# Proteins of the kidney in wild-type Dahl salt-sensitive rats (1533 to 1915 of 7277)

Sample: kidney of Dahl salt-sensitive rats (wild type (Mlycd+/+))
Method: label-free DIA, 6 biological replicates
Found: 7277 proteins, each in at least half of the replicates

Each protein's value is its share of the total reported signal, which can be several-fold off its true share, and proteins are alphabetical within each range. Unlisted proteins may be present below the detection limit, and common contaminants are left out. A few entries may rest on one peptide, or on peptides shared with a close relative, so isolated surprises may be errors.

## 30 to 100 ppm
A0A0G2JUJ9; A0A8I5YC26; A0A8I5ZMT9; A0A8I5ZVY2; A0A8I6A1T4; A0A8I6A263; A0A8I6A5E1; A0A8I6A8Y6; A0A8I6A9Y1; A0A8I6ANP0; A0A8I6ASH7; A0A8I6AW91; A0A8J8YNE4; ATP-binding cassette sub-family B member 10, mitochondrial (Abcb10); Mitochondrial potassium channel ATP-binding subunit (Abcb8); Abl interactor 1 (Abi1); Apoptotic chromatin condensation inducer in the nucleus (Acin1); Acyl-coenzyme A thioesterase 8 (Acot8); Acid phosphatase 6, lysophosphatidic (Acp6); Actin-like protein 6A (Actl6a); Acylphosphatase (Acyp1); Disintegrin and metalloproteinase domain-containing protein 10 (Adam10); Arf-GAP with dual PH domain-containing protein 2 (Adap2); Afamin (Afm).
Activator of 90 kDa heat shock protein ATPase homolog 1 (Ahsa1); AH receptor-interacting protein (Aip); aldose reductase (Akr1b10); 1,5-anhydro-D-fructose reductase (Akr1e2); Polyunsaturated fatty acid 5-lipoxygenase (Alox5); Alkaline phosphatase, tissue-nonspecific isozyme (Alpl); AMP deaminase 2 (Ampd2); AP-1 complex subunit mu-1 (Ap1m1); Acylamino-acid-releasing enzyme (Apeh); Apolipoprotein C-I (Apoc1); Apolipoprotein F (Apof); ADP-ribosylation factor 5 (Arf5); Brefeldin A-inhibited guanine nucleotide-exchange protein 1 (Arfgef1); Arfaptin-1 (Arfip1); Rho GTPase-activating protein 24 (Arhgap24); Rho guanine nucleotide exchange factor 12 (Arhgef12); Rho guanine nucleotide exchange factor 17 (Arhgef17); ADP-ribosylation factor-like protein 5A (Arl5a); Arsenite methyltransferase (As3mt); Aspartyl/asparaginyl beta-hydroxylase (Asph); V-type proton ATPase subunit C 2 (Atp6v1c2); Phospholipid-transporting ATPase (Atp8b4); Quinone oxidoreductase-like protein 2 (B0BNC9); B2RZ74.
B5DFI3; Barrier-to-autointegration factor (Banf1); Tyrosine-protein kinase BAZ1B (Baz1b); B-cell receptor-associated protein (Bcap31); BolA-like protein 2 (Bola2l2); Complement C4 (C4); Complement component C9 (C9); Carbonic anhydrase 3 (Ca3); Voltage-dependent calcium channel subunit alpha-2/delta-1 (Cacna2d1); calcium/calmodulin-dependent protein kinase (Camk1d); Calpain-1 catalytic subunit (Capn1); Peripheral plasma membrane protein CASK (Cask); Calpastatin (Cast); 3-oxoacyl-[acyl-carrier-protein] reductase (Cbr4); Chromobox 3 (Cbx3); Cell cycle and apoptosis regulator 2 (Ccar2); Mitochondrial potassium channel (Ccdc51); Coiled-coil domain containing 6 (Ccdc6); Copper chaperone for superoxide dismutase (Ccs); CD48 antigen (Cd48); H-2 class II histocompatibility antigen gamma chain (Cd74); Serine/threonine-protein kinase MRCK beta (Cdc42bpb); Cadherin-related family member 2 (Cdhr2); Cell adhesion molecule CEACAM1 (Ceacam1).
Carboxylesterase 1E (Ces1e); Complement factor H-related 1 (Cfhr1); Chromodomain-helicase-DNA-binding protein 4 (Chd4); Chloride intracellular channel protein 5 (Clic5); CAP-Gly domain-containing linker protein 1 (Clip1); Metal transporter (Cnnm3); CCR4-NOT transcription complex, subunit 1 (Cnot1); Collagen type IV alpha 2 chain (Col4a2); COMM domain containing 2 (Commd2); COP9 signalosome complex subunit 5 (Cops5); COP9 signalosome complex subunit 8 (Cops8); Atypical kinase COQ8A, mitochondrial (Coq8a); Ubiquinone biosynthesis protein COQ9, mitochondrial (Coq9); Coronin-1A (Coro1a); Coronin-7 (Coro7); Cytochrome c oxidase subunit 6A1, mitochondrial (Cox6a1); Cysteine sulfinic acid decarboxylase (Csad); Cold shock domain-containing protein E1 (Csde1); Di-N-acetylchitobiase (Ctbs); Pro-cathepsin H (Ctsh); Cathepsin Z (Ctsz); NADH-cytochrome b5 reductase 1 (Cyb5r1); D3ZNK1; Dynactin 3-like 1 (Dctn3).
D-aspartate oxidase (Ddo); Diablo IAP-binding mitochondrial protein (Diablol1); Dematin (Dmtn); DnaJ homolog subfamily B member 11 (Dnajb11); 5-hydroxymethyl-dUMP N-hydrolase (Dnph1); Dysferlin (Dysf); Evolutionarily conserved signaling intermediate in Toll pathway, mitochondrial (Ecsit); Enhancer of mRNA-decapping protein 4 (Edc4); Selenocysteine-specific elongation factor (Eefsec); EF-hand domain-containing protein D2 (Efhd2); Elongation factor-like GTPase 1 (Efl1); Eukaryotic translation initiation factor 2 subunit 3, X-linked (Eif2s3); Eukaryotic translation initiation factor 3 subunit D (Eif3d); Eukaryotic translation initiation factor 3 subunit E (Eif3e); Eukaryotic translation initiation factor 3 subunit I (Eif3i); Eukaryotic initiation factor 4A-III (Eif4a3); Eukaryotic translation initiation factor 5B (Eif5b); ER membrane protein complex subunit 8 (Emc8); Endoglin (Eng); Ectonucleotide pyrophosphatase/phosphodiesterase family member 1 (Enpp1); Ig-like domain-containing protein (ENSRNOG00000065160); Epithelial cell adhesion molecule (Epcam); Epsin-1 (Epn1); Epidermal growth factor receptor kinase substrate 8-like protein 2 (Eps8l2).
Erlin-2 (Erlin2); Endoplasmic reticulum metallopeptidase 1 (Ermp1); Extended synaptotagmin-1 (Esyt1); Enhancer trap locus 4 (Etl4); Exocyst complex component 2 (Exoc2); Exocyst complex component 5 (Exoc5); Exocyst complex component 7 (Exoc7); Exocyst complex component 8 (Exoc8); Fatty acid-binding protein, liver (Fabp1); FAS-associated factor 2 (Faf2); Protein FAM136A (Fam136a); Protein FAM210A (Fam210a); Family with sequence similarity 98, member B (Fam98b); FERM, ARHGEF and pleckstrin domain-containing protein 1 (Farp1); F-BAR domain only protein 2 (Fcho2); NADPH:adrenodoxin oxidoreductase, mitochondrial (Fdxr); Ferrochelatase (Fech); Fetuin-B (Fetub); Peptidyl-prolyl cis-trans isomerase FKBP9 (Fkbp9); FUN14 domain-containing protein 2 (Fundc2); FYVE and coiled-coil domain-containing protein 1 (Fyco1); Ras GTPase-activating protein-binding protein 1 (G3bp1); Lysosomal alpha-glucosidase (Gaa); H/ACA ribonucleoprotein complex subunit 1 (Gar1).
Glutamine amidotransferase-like class 1 domain-containing protein 1 (Gatd1); Glycine cleavage system H protein, mitochondrial (Gcsh); GDP-L-fucose synthase (Gfus); Golgi apparatus protein 1 (Glg1); Guanine nucleotide-binding protein subunit alpha-11 (Gna11); Guanine nucleotide-binding protein subunit alpha-13 (Gna13); Guanine nucleotide-binding protein G(i) subunit alpha-3 (Gnai3); Guanine nucleotide-binding protein-like 1 (Gnl1); COP9 signalosome complex subunit 1 (Gps1); Growth factor receptor-bound protein 2 (Grb2); G-rich sequence factor 1 (Grsf1); Gasdermin E (Gsdme); H1.2 linker histone, cluster member (H1f2); Hepatocyte growth factor-regulated tyrosine kinase substrate (Hgs); Huntingtin interacting protein 1 related (Hip1r); Heme oxygenase 2 (Hmox2); Heterogeneous nuclear ribonucleoprotein D-like (Hnrnpdl); Protein Hook homolog 3 (Hook3); Haptoglobin (Hp); 11-beta-hydroxysteroid dehydrogenase 1 (Hsd11b1); (3R)-3-hydroxyacyl-CoA dehydrogenase (Hsd17b8); Heat shock protein beta-1 (Hspb1); Serine protease HTRA2, mitochondrial (Htra2); Interleukin enhancer-binding factor 3 (Ilf3).
Inter-alpha-trypsin inhibitor heavy chain 5 (Itih5); Inositol 1,4,5-trisphosphate-gated calcium channel ITPR1 (Itpr1); Junction plakoglobin (Jup); Potassium channel tetramerization domain containing 12 (Kctd12); Kinectin 1 (Ktn1); Laminin subunit alpha-4 (Lama4); Laminin subunit beta-2 (Lamb2); Ragulator complex protein LAMTOR3 (Lamtor3); LIM and SH3 domain protein 1 (Lasp1); Delta(14)-sterol reductase LBR (Lbr); Galectin (Lgalsl); LIM and senescent cell antigen-like-containing domain protein (Lims1); Dehydrogenase/reductase SDR family member 7-like (LOC120093108); Leucine rich repeat containing 47 (Lrrc47); Ly6-C antigen like 1 (Ly6cl1); Acyl-protein thioesterase 2 (Lypla2); Leucine zipper transcription factor-like protein 1 (Lztfl1); Mago homolog B, exon junction complex subunit (Magohb); T-kininogen 1 (Map1); Dual specificity mitogen-activated protein kinase kinase 2 (Map2k2); Mitogen-activated protein kinase 13 (Mapk13); MIA SH3 domain ER export factor 3 (Mia3); Mitochondrial intermediate peptidase (Mipep); Stromelysin-3 (Mmp11).
MOB kinase activator 1A (Mob1a); RNA helicase (Mov10); Mitochondrial pyruvate carrier 2 (Mpc2); Mannose-6-phosphate isomerase (Mpi); Myosin phosphatase Rho-interacting protein (Mprip); Mitochondrial ribosomal protein L13 (Mrpl13); Large ribosomal subunit protein bL21m (Mrpl21); Large ribosomal subunit protein mL37 (Mrpl37); Large ribosomal subunit protein mL38 (Mrpl38); Large ribosomal subunit protein mL40 (Mrpl40); Large ribosomal subunit protein mL43 (Mrpl43); Large ribosomal subunit protein bL9m (Mrpl9); Small ribosomal subunit protein uS15m (Mrps15); Mitochondrial ribosomal protein S22 (Mrps22); Cytochrome b (Mt-cyb); NADH-ubiquinone oxidoreductase chain 1 (Mt-nd1); S-methyl-5'-thioadenosine phosphorylase (Mtap); Metaxin-1 (Mtx1); Unconventional myosin-Ib (Myo1b); Myosin VIIA (Myo7a); NCBP2 antisense 2 (head to head) (Ncbp2as2); Nicastrin (Ncstn); Complex I intermediate-associated protein 30, mitochondrial (Ndufaf1); NADH dehydrogenase [ubiquinone] 1 beta subcomplex subunit 7 (Ndufb7).
NADH dehydrogenase [ubiquinone] flavoprotein 3, mitochondrial (Ndufv3); Neurofilament heavy polypeptide (Nefh); Sialidase-1 (Neu1); NFU1 iron-sulfur cluster scaffold homolog, mitochondrial (Nfu1); Protein Niban 2 (Niban2); Glioblastoma amplified sequence (Nipsnap2); Nicotinamide-nucleotide adenylyltransferase (Nmnat3); Non-POU domain-containing octamer-binding protein (Nono); Nucleolar protein 56 (Nop56); Neuroplastin (Nptn); Acyl-coenzyme A diphosphatase NUDT19 (Nudt19); Bis(5'-nucleosyl)-tetraphosphatase [asymmetrical] (Nudt2); Olfactomedin-like protein 1 (Olfml1); Polyadenylate-binding protein 2 (Pabpn1); Serine/threonine-protein kinase PAK 2 (Pak2); Palladin (Palld); Bifunctional 3'-phosphoadenosine 5'-phosphosulfate synthase 1 (Papss1); Par-6 family cell polarity regulator beta (Pard6b); Protein-L-isoaspartate(D-aspartate) O-methyltransferase (Pcmt1); PDZ and LIM domain protein 1 (Pdlim1); [Pyruvate dehydrogenase [acetyl-transferring]]-phosphatase 2, mitochondrial (Pdp2); Pyridoxal-dependent decarboxylase domain-containing protein 1 (Pdxdc1); Prefoldin subunit 2 (Pfdn2); Prefoldin subunit 6 (Pfdn6).
ATP-dependent 6-phosphofructokinase, liver type (Pfkl); Phosphoglycerate mutase 2 (Pgam2); Phosphoacetylglucosamine mutase (Pgm3); 5-phosphohydroxy-L-lysine phospho-lyase (Phykpl); Phosphatidylinositol 5-phosphate 4-kinase type-2 gamma (Pip4k2c); Phosphatidylinositol transfer protein beta isoform (Pitpnb); Presequence protease, mitochondrial (Pitrm1); Pyruvate kinase PKM (Pkm); Phospholipid phosphatase 3 (Plpp3); Plexin-B2 (Plxnb2); Pyridoxine-5'-phosphate oxidase (Pnpo); Polyribonucleotide nucleotidyltransferase 1, mitochondrial (Pnpt1); Amidophosphoribosyltransferase (Ppat); Peptidyl-prolyl cis-trans isomerase (Ppic); Protein phosphatase methylesterase 1 (Ppme1); Amine oxidase (Ppox); Protein phosphatase 1 regulatory subunit 7 (Ppp1r7); Protein phosphatase 3 catalytic subunit alpha (Ppp3ca); Serine/threonine-protein phosphatase 6 catalytic subunit (Ppp6c); Guanine nucleotide-exchange factor SEC12 (Preb); cAMP-dependent protein kinase catalytic subunit beta (Prkacb); Ribose-phosphate pyrophosphokinase 2 (Prps2); Proteasome subunit beta type-6 (Psmb6); 26S proteasome non-ATPase regulatory subunit 12 (Psmd12).
Proteasome 26S subunit, non-ATPase 7 (Psmd7); 26S proteasome non-ATPase regulatory subunit 8 (Psmd8); Proteasome inhibitor PI31 subunit (Psmf1); Prostaglandin reductase 1 (Ptgr1); 15-oxoprostaglandin 13-reductase (Ptgr3); Focal adhesion kinase 1 (Ptk2); Poly(U)-binding-splicing factor PUF60 (Puf60); PYD and CARD domain containing (Pycard); Pyrroline-5-carboxylate reductase 3 (Pycr3); Glycogen phosphorylase, liver form (Pygl); Q3V5X8; Q5RJK6; Q5RJS3; Q6AYF8; Nicotinate-nucleotide pyrophosphorylase [carboxylating] (Qprt); Ras-related protein Rab-34 (Rab34); Ras-related protein Rab-8B (Rab8b); Ras-related protein Rab-9A (Rab9a); Geranylgeranyl transferase type-2 subunit alpha (Rabggta); RAN GTPase activating protein 1 (Rangap1); Ras-related protein Rap-1A (Rap1a); Serine hydrolase RBBP9 (Rbbp9); RNA-binding protein 14 (Rbm14); RNA binding protein, mRNA processing factor 2 (Rbpms2).
Reticulocalbin-1 (Rcn1); NADP-retinol dehydrogenase (Rdh13); Ribonuclease 4 (Rnase4); Aminopeptidase B (Rnpep); Ribosomal protein L10, pseudogene 14 (Rpl10-ps14); Large ribosomal subunit protein eL30 (Rpl30); Large ribosomal subunit protein eL38 (Rpl38); 60S ribosomal protein L3-like (Rpl3l); Large ribosomal subunit protein uL2 (Rpl8); Small ribosomal subunit protein uS19 (Rps15); Ras-related GTP-binding protein (Rragc); Radial spoke head 3 (Rsph3); MHC class Ib antigen (RT1-M2); RNA 3'-terminal phosphate cyclase (Rtca); Ribosome maturation protein SBDS (Sbds); Secretory carrier-associated membrane protein (Scamp2); Lysosome membrane protein 2 (Scarb2); Uteroglobin (Scgb1a1); Protein scribble homolog (Scrib); Secernin-2 (Scrn2); Secernin 3 (Scrn3); Protein transport protein SEC23 (Sec23a); Protein transport protein SEC23 (Sec23b); SEC61 translocon subunit alpha 2 (Sec61a2).
Serpin family A member 4 (Serpina4); Splicing factor 3a, subunit 3 (Sf3a3); Splicing factor 3B subunit 3 (Sf3b3); Sideroflexin-3 (Sfxn3); Na(+)/dicarboxylate cotransporter 3 (Slc13a3); Sulfate anion transporter 1 (Slc26a1); Equilibrative nucleoside transporter 1 (Slc29a1); Solute carrier family 37 member 4 (Slc37a4); Multidrug and toxin extrusion protein 1 (Slc47a1); Solute carrier family 49 member 4 (Slc49a4); Sodium/calcium exchanger 1 (Slc8a1); SWI/SNF-related matrix-associated actin-dependent regulator of chromatin subfamily A member 4 (Smarca4); Structural maintenance of chromosomes protein 1A (Smc1a); Structural maintenance of chromosomes protein 3 (Smc3); Vacuolar-sorting protein SNF8 (Snf8); U1 small nuclear ribonucleoprotein A (Snrpa); Small nuclear ribonucleoprotein-associated protein B (Snrpb); Sorbin and SH3 domain-containing protein 2 (Sorbs2); Spectrin beta chain, non-erythrocytic 2 (Sptbn2); Sulfide:quinone oxidoreductase, mitochondrial (Sqor); Proto-oncogene tyrosine-protein kinase Src (Src); Translocon-associated protein subunit alpha (Ssr1); StAR-related lipid transfer domain containing 10 (Stard10); Signal transducer and activator of transcription 3 (Stat3).
Stefin A2-like 2 (Stfa2l2); Stathmin (Stmn1); Dolichyl-diphosphooligosaccharide--protein glycosyltransferase subunit STT3B (Stt3b); Syntaxin binding protein 3 (Stxbp3); Sulfotransferase 1A1 (Sult1a1); Synapse-associated protein 1 (Syap1); Synaptogyrin-1 (Syngr1); TAR DNA-binding protein 43 (Tardbp); Threonine--tRNA ligase 1, cytoplasmic (Tars1); Threonine--tRNA ligase, mitochondrial (Tars2); Tubulin-folding cofactor B (Tbcb); TRPM8 channel-associated factor 1 (Tcaf1); Transcription elongation factor A protein 1 (Tcea1); Transcription elongation regulator 1 (Tcerg1); Transcription factor A, mitochondrial (Tfam); Thy-1 membrane glycoprotein (Thy1); TIP41-like protein (Tiprl); Transmembrane 9 superfamily member 4 (Tm9sf4); Transmembrane protein 11, mitochondrial (Tmem11); Transportin-1 (Tnpo1); Target of myb1 membrane trafficking protein (Tom1); Mitochondrial import receptor subunit TOM22 homolog (Tomm22); Mitochondrial import receptor subunit TOM40 homolog (Tomm40); DNA topoisomerase 2 (Top2b).
Nucleoprotein TPR (Tpr); Transcription intermediary factor 1-beta (Trim28); Thioredoxin domain-containing protein 5 (Txndc5); E2 ubiquitin-conjugating enzyme (Ube2l3); Ubiquilin-1 (Ubqln1); E3 ubiquitin-protein ligase UBR4 (Ubr4); UBX domain-containing protein 1 (Ubxn1); Ubiquitin recognition factor in ER-associated degradation protein 1 (Ufd1); Uromodulin (Umod); Ubiquitin carboxyl-terminal hydrolase 10 (Usp10); Ubiquitin carboxyl-terminal hydrolase 7 (Usp7); Utrophin (Utrn); Vesicle-associated membrane protein 7 (Vamp7); Vesicle-associated membrane protein 8 (Vamp8); Pantetheinase (Vnn1); Vacuolar protein sorting 13 homolog C (Vps13c); Tryptophan--tRNA ligase, cytoplasmic (Wars1); WASH complex subunit 4 (Washc4); WASH complex subunit 5 (Washc5); Exportin-1 (Xpo1); 5'-3' exoribonuclease (Xrn2); Protein archease (Zbtb8os); CAAX prenyl protease (Zmpste24).